**SCO2593 (Uncharacterized protein) in Streptomyces coelicolor**

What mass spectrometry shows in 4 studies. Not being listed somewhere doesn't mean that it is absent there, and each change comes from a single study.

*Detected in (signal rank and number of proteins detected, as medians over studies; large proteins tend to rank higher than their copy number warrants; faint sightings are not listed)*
* cultured cells [#420 of 1800 (3 studies, 330 to 620)]

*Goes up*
* strain 2H1A vs wild type [Streptomyces coelicolor colonies grown on SFM agar]: 1.8× (n=3)
* strain 2H1I vs wild type [Streptomyces coelicolor colonies grown on SFM agar]: 3.9× (n=3)
* strain 8H1B vs wild type [Streptomyces coelicolor colonies grown on SFM agar]: 1.6× (n=3)
* strain 9H1A vs wild type [Streptomyces coelicolor colonies grown on SFM agar]: 4.5× (n=3)
* strain 9H1B vs wild type [Streptomyces coelicolor colonies grown on SFM agar]: 1.7× (n=3)

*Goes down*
* 41 h vs 29 h after inoculation (after vs before phosphate depletion) [mycelium of Streptomyces coelicolor M145 from batch fermentations]: 2.2× (n=3)
* 65 h vs 33 h after inoculation (after vs before phosphate depletion) [mycelium of Streptomyces coelicolor M1152 from batch fermentations]: 3.3× (n=3)